# Protein changes in human HEK293T cells lacking the complex I subunit NDUFB10 (1 to 189 of 379)

NDUFB10 is an accessory subunit of the membrane arm of mitochondrial complex I (NADH:ubiquinone oxidoreductase), the first enzyme of the respiratory chain. A knockout line was made in HEK293T cells with CRISPR/Cas9 and compared with the parental cells. Both were grown in high-glucose medium with uridine, which lets cells with respiratory chain defects proliferate. Such knockouts serve as models for inherited mitochondrial disease caused by defects in complex I.

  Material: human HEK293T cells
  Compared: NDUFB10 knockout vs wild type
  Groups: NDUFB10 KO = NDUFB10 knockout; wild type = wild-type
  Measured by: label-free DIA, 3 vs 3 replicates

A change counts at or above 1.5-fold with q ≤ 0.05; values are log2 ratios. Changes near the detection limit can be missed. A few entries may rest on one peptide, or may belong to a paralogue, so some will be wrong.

Of 6119 proteins compared, 140 were higher and 239 lower in “NDUFB10 KO” than in “wild type”.

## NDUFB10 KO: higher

| Gene | Protein id | Protein name | Log2 fold change | Consistent replicates |
| --- | --- | --- | --- | --- |
| LMCD1 | Q9NZU5 | LIM and cysteine-rich domains protein 1 | +1.9 | 3/3 |
| CRABP2 | P29373 | Cellular retinoic acid-binding protein 2 | +1.8 | 3/3 |
| HSPB1 | P04792 | Heat shock protein beta-1 | +1.6 | 3/3 |
| ANXA1 | P04083 | Annexin A1 | +1.5 | 3/3 |
| EMP3 | P54852 | Epithelial membrane protein 3 | +1.5 | 3/3 |
| ACSS1 | Q9NUB1 | Acetyl-coenzyme A synthetase 2-like, mitochondrial | +1.5 | 3/3 |
| PCK2 | Q16822 | Phosphoenolpyruvate carboxykinase [GTP], mitochondrial | +1.4 | 3/3 |
| TMBIM6 | P55061 | Bax inhibitor 1 | +1.4 | 3/3 |
| GLT8D1 | Q68CQ7 | Glycosyltransferase 8 domain-containing protein 1 | +1.4 | 3/3 |
| TMEM177 | Q53S58 | Transmembrane protein 177 | +1.3 | 3/3 |
| SDSL | Q96GA7 | Serine dehydratase-like | +1.3 | 3/3 |
| MYEF2 | Q9P2K5 | Myelin expression factor 2 | +1.3 | 3/3 |
| ABCA3 | Q99758 | Phospholipid-transporting ATPase ABCA3 | +1.3 | 3/3 |
| DOP1B | Q9Y3R5 | Protein DOP1B | +1.3 | 3/3 |
| ACY1 | Q03154 | Aminoacylase-1 | +1.3 | 3/3 |
| DMAC1 | Q96GE9 | Distal membrane-arm assembly complex protein 1 | +1.2 | 3/3 |
| CISD1 | Q9NZ45 | CDGSH iron-sulfur domain-containing protein 1 | +1.2 | 3/3 |
| TUBA1C | Q9BQE3 | Tubulin alpha-1C chain | +1.2 | 3/3 |
| IVNS1ABP | Q9Y6Y0 | Influenza virus NS1A-binding protein | +1.1 | 3/3 |
| SMIM7 | Q9BQ49 | Small integral membrane protein 7 | +1.1 | 3/3 |
| H1-4 | P10412 | Histone H1.4 | +1.1 | 3/3 |
| SELENOH | Q8IZQ5 | Selenoprotein H | +1.0 | 3/3 |
| DHX32 | Q7L7V1 | Putative pre-mRNA-splicing factor ATP-dependent RNA helicase DHX32 | +1.0 | 3/3 |
| FSCN1 | Q16658 | Fascin | +1.0 | 3/3 |
| INA | Q16352 | Alpha-internexin | +1.0 | 3/3 |
| MFSD5 | Q6N075 | Molybdate-anion transporter | +1.0 | 3/3 |
| LGALS1 | P09382 | Galectin-1 | +0.9 | 3/3 |
| SETMAR | Q53H47 | Histone-lysine N-methyltransferase SETMAR | +0.9 | 3/3 |
| RAB15 | P59190 | Ras-related protein Rab-15 | +0.9 | 2/2 |
| PARL | Q9H300 | Presenilin-associated rhomboid-like protein, mitochondrial | +0.9 | 3/3 |
| CHCHD2 | Q9Y6H1 | Coiled-coil-helix-coiled-coil-helix domain-containing protein 2 | +0.9 | 3/3 |
| VAMP8 | Q9BV40 | Vesicle-associated membrane protein 8 | +0.9 | 3/3 |
| RBP1 | P09455 | Retinol-binding protein 1 | +0.9 | 3/3 |
| MRM2 | Q9UI43 | rRNA methyltransferase 2, mitochondrial | +0.9 | 2/2 |
| CDC42EP1 | Q00587 | Cdc42 effector protein 1 | +0.9 | 3/3 |
| GSTO1 | P78417 | Glutathione S-transferase omega-1 | +0.9 | 3/3 |
| F11R | Q9Y624 | Junctional adhesion molecule A | +0.9 | 3/3 |
| CASP6 | P55212 | Caspase-6 | +0.9 | 3/3 |
| PFKP | Q01813 | ATP-dependent 6-phosphofructokinase, platelet type | +0.9 | 3/3 |
| SREK1 | Q8WXA9 | Splicing regulatory glutamine/lysine-rich protein 1 | +0.9 | 3/3 |
| AUH | Q13825 | Methylglutaconyl-CoA hydratase, mitochondrial | +0.8 | 3/3 |
| ELOVL1 | Q9BW60 | Very long chain fatty acid elongase 1 | +0.8 | 3/3 |
| SLC27A2 | O14975 | Long-chain fatty acid transport protein 2 | +0.8 | 3/3 |
| DIPK1B | Q5VUD6 | Divergent protein kinase domain 1B | +0.8 | 2/2 |
| TSPO | P30536 | Translocator protein | +0.8 | 3/3 |
| MGAT5 | Q09328 | Alpha-1,6-mannosylglycoprotein 6-beta-N-acetylglucosaminyltransferase A | +0.8 | 3/3 |
| KRT18 | P05783 | Keratin, type I cytoskeletal 18 | +0.8 | 3/3 |
| SFXN2 | Q96NB2 | Sideroflexin-2 | +0.8 | 3/3 |
| LARP6 | Q9BRS8 | La-related protein 6 | +0.8 | 3/3 |
| GHITM | Q9H3K2 | Growth hormone-inducible transmembrane protein | +0.8 | 3/3 |
| EEF1A2 | Q05639 | Elongation factor 1-alpha 2 | +0.8 | 3/3 |
| LPCAT3 | Q6P1A2 | Lysophospholipid acyltransferase 5 | +0.8 | 3/3 |
| SLC2A1 | P11166 | Solute carrier family 2, facilitated glucose transporter member 1 | +0.8 | 3/3 |
| KHDRBS3 | O75525 | KH domain-containing, RNA-binding, signal transduction-associated protein 3 | +0.8 | 3/3 |
| AK3 | Q9UIJ7 | GTP:AMP phosphotransferase AK3, mitochondrial | +0.8 | 3/3 |
| SLC7A6OS | Q96CW6 | Probable RNA polymerase II nuclear localization protein SLC7A6OS | +0.8 | 2/2 |
| KCTD12 | Q96CX2 | BTB/POZ domain-containing protein KCTD12 | +0.8 | 3/3 |
| ARG2 | P78540 | Arginase-2, mitochondrial | +0.8 | 3/3 |
| OTULINL | Q9NUU6 | Inactive ubiquitin thioesterase OTULINL | +0.7 | 3/3 |
| TRAM1 | Q15629 | Translocating chain-associated membrane protein 1 | +0.7 | 3/3 |
| DENND10 | Q8TCE6 | DENN domain-containing protein 10 | +0.7 | 3/3 |
| SLC1A4 | P43007 | Neutral amino acid transporter A | +0.7 | 3/3 |
| PPIC | P45877 | Peptidyl-prolyl cis-trans isomerase C | +0.7 | 3/3 |
| PPIF | P30405 | Peptidyl-prolyl cis-trans isomerase F, mitochondrial | +0.7 | 3/3 |
| USP25 | Q9UHP3 | Ubiquitin carboxyl-terminal hydrolase 25 | +0.7 | 3/3 |
| ESRRA | P11474 | Steroid hormone receptor ERR1 | +0.7 | 3/3 |
| HSPA12A | O43301 | Heat shock 70 kDa protein 12A | +0.7 | 3/3 |
| ITGA4 | P13612 | Integrin alpha-4 | +0.7 | 3/3 |

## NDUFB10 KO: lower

| Gene | Accession | Protein name | Log2 fold change | Consistent replicates |
| --- | --- | --- | --- | --- |
| MT-ND4 | P03905 | NADH-ubiquinone oxidoreductase chain 4 | -3.7 | 2/2 |
| NDUFB9 | Q9Y6M9 | NADH dehydrogenase [ubiquinone] 1 beta subcomplex subunit 9 | -2.9 | 2/2 |
| NDUFA12 | Q9UI09 | NADH dehydrogenase [ubiquinone] 1 alpha subcomplex subunit 12 | -2.0 | 2/2 |
| NDUFS5 | O43920 | NADH dehydrogenase [ubiquinone] iron-sulfur protein 5 | -2.0 | 3/3 |
| NDUFA10 | O95299 | NADH dehydrogenase [ubiquinone] 1 alpha subcomplex subunit 10, mitochondrial | -1.9 | 3/3 |
| NDUFS1 | P28331 | NADH-ubiquinone oxidoreductase 75 kDa subunit, mitochondrial | -1.8 | 3/3 |
| NDFIP1 | Q9BT67 | NEDD4 family-interacting protein 1 | -1.8 | 3/3 |
| NDUFB11 | Q9NX14 | NADH dehydrogenase [ubiquinone] 1 beta subcomplex subunit 11, mitochondrial | -1.7 | 3/3 |
| NDUFV1 | P49821 | NADH dehydrogenase [ubiquinone] flavoprotein 1, mitochondrial | -1.7 | 3/3 |
| NDUFA2 | O43678 | NADH dehydrogenase [ubiquinone] 1 alpha subcomplex subunit 2 | -1.7 | 3/3 |
| BOD1 | Q96IK1 | Biorientation of chromosomes in cell division protein 1 | -1.6 | 3/3 |
| NDUFB4 | O95168 | NADH dehydrogenase [ubiquinone] 1 beta subcomplex subunit 4 | -1.5 | 3/3 |
| NDUFS6 | O75380 | NADH dehydrogenase [ubiquinone] iron-sulfur protein 6, mitochondrial | -1.5 | 3/3 |
| NDUFV2 | P19404 | NADH dehydrogenase [ubiquinone] flavoprotein 2, mitochondrial | -1.5 | 3/3 |
| PYURF | Q96I23 | Protein preY, mitochondrial | -1.4 | 3/3 |
| NDUFA9 | Q16795 | NADH dehydrogenase [ubiquinone] 1 alpha subcomplex subunit 9, mitochondrial | -1.3 | 3/3 |
| HGH1 | Q9BTY7 | Protein HGH1 homolog | -1.3 | 3/3 |
| JPT2 | Q9H910 | Jupiter microtubule associated homolog 2 | -1.3 | 3/3 |
| RNF167 | Q9H6Y7 | E3 ubiquitin-protein ligase RNF167 | -1.3 | 3/3 |
| NME4 | O00746 | Nucleoside diphosphate kinase, mitochondrial | -1.3 | 3/3 |
| YAP1 | P46937 | Transcriptional coactivator YAP1 | -1.3 | 3/3 |
| ZNRD2 | O60232 | Protein ZNRD2 | -1.2 | 3/3 |
| HPS6 | Q86YV9 | BLOC-2 complex member HPS6 | -1.2 | 3/3 |
| CSTF2 | P33240 | Cleavage stimulation factor subunit 2 | -1.2 | 3/3 |
| YEATS2 | Q9ULM3 | YEATS domain-containing protein 2 | -1.2 | 3/3 |
| ENY2 | Q9NPA8 | Transcription and mRNA export factor ENY2 | -1.1 | 3/3 |
| FAM171A2 | A8MVW0 | Protein FAM171A2 | -1.1 | 2/2 |
| RPLP1 | P05386 | Large ribosomal subunit protein P1 | -1.1 | 3/3 |
| NDUFC2 | O95298 | NADH dehydrogenase [ubiquinone] 1 subunit C2 | -1.1 | 3/3 |
| CHKA | P35790 | Choline kinase alpha | -1.1 | 3/3 |
| ZC3H4 | Q9UPT8 | Zinc finger CCCH domain-containing protein 4 | -1.1 | 3/3 |
| NUP35 | Q8NFH5 | Nucleoporin NUP35 | -1.0 | 3/3 |
| GLMP | Q8WWB7 | Glycosylated lysosomal membrane protein | -1.0 | 2/2 |
| MAGI1 | Q96QZ7 | Membrane-associated guanylate kinase, WW and PDZ domain-containing protein 1 | -1.0 | 2/2 |
| NDUFAB1 | O14561 | Acyl carrier protein, mitochondrial | -1.0 | 2/2 |
| BAG6 | P46379 | Large proline-rich protein BAG6 | -1.0 | 3/3 |
| RAVER2 | Q9HCJ3 | Ribonucleoprotein PTB-binding 2 | -1.0 | 3/3 |
| IRGQ | Q8WZA9 | Immunity-related GTPase family Q protein | -0.9 | 3/3 |
| GMEB2 | Q9UKD1 | Glucocorticoid modulatory element-binding protein 2 | -0.9 | 3/3 |
| ASB3 | Q9Y575 | Ankyrin repeat and SOCS box protein 3 | -0.9 | 3/3 |
| ARMC5 | Q96C12 | Armadillo repeat-containing protein 5 | -0.9 | 3/3 |
| GNG12 | Q9UBI6 | Guanine nucleotide-binding protein G(I)/G(S)/G(O) subunit gamma-12 | -0.9 | 3/3 |
| STUB1 | Q9UNE7 | E3 ubiquitin-protein ligase CHIP | -0.9 | 3/3 |
| SIX4 | Q9UIU6 | Homeobox protein SIX4 | -0.9 | 3/3 |
| FOXO3 | O43524 | Forkhead box protein O3 | -0.9 | 3/3 |
| NKIRAS1 | Q9NYS0 | NF-kappa-B inhibitor-interacting Ras-like protein 1 | -0.9 | 2/2 |
| USP33 | Q8TEY7 | Ubiquitin carboxyl-terminal hydrolase 33 | -0.9 | 3/3 |
| ATXN7L3B | Q96GX2 | Ataxin-7-like protein 3B | -0.9 | 3/3 |
| DDX19A | Q9NUU7 | ATP-dependent RNA helicase DDX19A | -0.9 | 3/3 |
| ZNF503 | Q96F45 | Zinc finger protein 503 | -0.9 | 2/2 |
| UBAP2 | Q5T6F2 | Ubiquitin-associated protein 2 | -0.9 | 3/3 |
| NDUFA5 | Q16718 | NADH dehydrogenase [ubiquinone] 1 alpha subcomplex subunit 5 | -0.9 | 3/3 |
| CHD6 | Q8TD26 | Chromodomain-helicase-DNA-binding protein 6 | -0.9 | 3/3 |
| NDUFV3 | P56181 | NADH dehydrogenase [ubiquinone] flavoprotein 3, mitochondrial | -0.9 | 3/3 |
| EIF4EBP2 | Q13542 | Eukaryotic translation initiation factor 4E-binding protein 2 | -0.9 | 3/3 |
| PTBP2 | Q9UKA9 | Polypyrimidine tract-binding protein 2 | -0.9 | 3/3 |
| SF3B5 | Q9BWJ5 | Splicing factor 3B subunit 5 | -0.9 | 3/3 |
| RAPGEF2 | Q9Y4G8 | Rap guanine nucleotide exchange factor 2 | -0.9 | 2/2 |
| MED30 | Q96HR3 | Mediator of RNA polymerase II transcription subunit 30 | -0.9 | 3/3 |
| TOM1L2 | Q6ZVM7 | TOM1-like protein 2 | -0.9 | 3/3 |
| TOMM22 | Q9NS69 | Mitochondrial import receptor subunit TOM22 homolog | -0.9 | 3/3 |
| FASN | P49327 | Fatty acid synthase | -0.8 | 3/3 |
| TMEM161A | Q9NX61 | Transmembrane protein 161A | -0.8 | 3/3 |
| FUBP1 | Q96AE4 | Far upstream element-binding protein 1 | -0.8 | 3/3 |
| FAR1 | Q8WVX9 | Fatty acyl-CoA reductase 1 | -0.8 | 3/3 |
| SAMD4B | Q5PRF9 | Protein Smaug homolog 2 | -0.8 | 3/3 |
| LAMTOR5 | O43504 | Ragulator complex protein LAMTOR5 | -0.8 | 3/3 |
| KAT2A | Q92830 | Histone acetyltransferase KAT2A | -0.8 | 3/3 |
| DDB2 | Q92466 | DNA damage-binding protein 2 | -0.8 | 3/3 |

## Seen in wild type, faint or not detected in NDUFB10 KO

| Gene name | Accession | Protein | Replicates detected |
| --- | --- | --- | --- |
| RC3H2 | Q9HBD1 | Roquin-2 | 3/3 |
| RFLNB | Q8N5W9 | Refilin-B | 3/3 |
| NDUFB10 | O96000 | NADH dehydrogenase [ubiquinone] 1 beta subcomplex subunit 10 | 3/3 |
| SSBP3 | Q9BWW4 | Single-stranded DNA-binding protein 3 | 3/3 |
| MT-ND5 | P03915 | NADH-ubiquinone oxidoreductase chain 5 | 3/3 |
| NDUFS4 | O43181 | NADH dehydrogenase [ubiquinone] iron-sulfur protein 4, mitochondrial | 3/3 |
| SEC14L1 | Q92503 | SEC14-like protein 1 | 3/3 |
| RAD1 | O60671 | Cell cycle checkpoint protein RAD1 | 3/3 |
| APEX2 | Q9UBZ4 | DNA-(apurinic or apyrimidinic site) endonuclease 2 | 3/3 |
| NDFIP2 | Q9NV92 | NEDD4 family-interacting protein 2 | 3/3 |
| NDUFB7 | P17568 | NADH dehydrogenase [ubiquinone] 1 beta subcomplex subunit 7 | 3/3 |
| AMPH | P49418 | Amphiphysin | 3/3 |
| KPNA5 | O15131 | Importin subunit alpha-6 | 3/3 |
| NDUFA7 | O95182 | NADH dehydrogenase [ubiquinone] 1 alpha subcomplex subunit 7 | 3/3 |
| CRYBG3 | Q68DQ2 | Very large A-kinase anchor protein | 3/3 |
| NFKBIE | O00221 | NF-kappa-B inhibitor epsilon | 3/3 |
| SNX8 | Q9Y5X2 | Sorting nexin-8 | 3/3 |
| SPRTN | Q9H040 | DNA-dependent metalloprotease SPRTN | 3/3 |
| TNRC6A | Q8NDV7 | Trinucleotide repeat-containing gene 6A protein | 3/3 |
| PYGO2 | Q9BRQ0 | Pygopus homolog 2 | 3/3 |
| SIMC1 | Q8NDZ2 | SUMO-interacting motif-containing protein 1 | 3/3 |
| TRIM41 | Q8WV44 | E3 ubiquitin-protein ligase TRIM41 | 3/3 |
| TYW3 | Q6IPR3 | tRNA wybutosine-synthesizing protein 3 homolog | 3/3 |
| RGPD5 | Q99666 | RANBP2-like and GRIP domain-containing protein 5/6 | 3/3 |
| RANGRF | Q9HD47 | Ran guanine nucleotide release factor | 3/3 |
| MTHFSD | Q2M296 | Methenyltetrahydrofolate synthase domain-containing protein | 3/3 |
| NCOA6 | Q14686 | Nuclear receptor coactivator 6 | 3/3 |
| MRPL52 | Q86TS9 | Large ribosomal subunit protein mL52 | 3/3 |
| RAPH1 | Q70E73 | Ras-associated and pleckstrin homology domains-containing protein 1 | 3/3 |
| PIK3R2 | O00459 | Phosphatidylinositol 3-kinase regulatory subunit beta | 3/3 |
| TEPSIN | Q96N21 | AP-4 complex accessory subunit Tepsin | 3/3 |
| SPATA20 | Q8TB22 | Spermatogenesis-associated protein 20 | 3/3 |
| ZFHX4 | Q86UP3 | Zinc finger homeobox protein 4 | 3/3 |
| SAMTOR | Q1RMZ1 | S-adenosylmethionine sensor upstream of mTORC1 | 3/3 |
| TAB3 | Q8N5C8 | TGF-beta-activated kinase 1 and MAP3K7-binding protein 3 | 3/3 |
| BCL9 | O00512 | B-cell CLL/lymphoma 9 protein | 3/3 |
| ARHGAP21 | Q5T5U3 | Rho GTPase-activating protein 21 | 3/3 |
| POU3F2 | P20265 | POU domain, class 3, transcription factor 2 | 3/3 |
| GOLGA1 | Q92805 | Golgin subfamily A member 1 | 3/3 |
| NOTCH1 | P46531 | Neurogenic locus notch homolog protein 1 | 3/3 |
| CDT1 | Q9H211 | DNA replication factor Cdt1 | 3/3 |
| NFRKB | Q6P4R8 | Nuclear factor related to kappa-B-binding protein | 3/3 |
| COQ2 | Q96H96 | 4-hydroxybenzoate polyprenyltransferase, mitochondrial | 3/3 |
| ENOSF1 | Q7L5Y1 | Mitochondrial enolase superfamily member 1 | 3/3 |
| TMEM59 | Q9BXS4 | Transmembrane protein 59 | 3/3 |
| SHROOM1 | Q2M3G4 | Protein Shroom1 | 3/3 |
| RB1CC1 | Q8TDY2 | RB1-inducible coiled-coil protein 1 | 3/3 |
| AP5Z1 | O43299 | AP-5 complex subunit zeta-1 | 3/3 |
| MBD4 | O95243 | Methyl-CpG-binding domain protein 4 | 3/3 |
| SYNJ2 | O15056 | Synaptojanin-2 | 3/3 |
| BBS4 | Q96RK4 | BBSome complex member BBS4 | 3/3 |
| PRDM2 | Q13029 | PR domain zinc finger protein 2 | 3/3 |

Complex I subunits dominate the losses, including the mitochondrially encoded MT-ND4 (down 12.6-fold) and MT-ND5 (not detected in the knockout), as well as NDUFB9, NDUFS1, NDUFV1 and NDUFS4. This is consistent with failure of the whole complex to assemble once one subunit is missing. The knockout is a single clone, so some unrelated changes, such as LMCD1 and CRABP2, may reflect clonal variation rather than loss of the gene.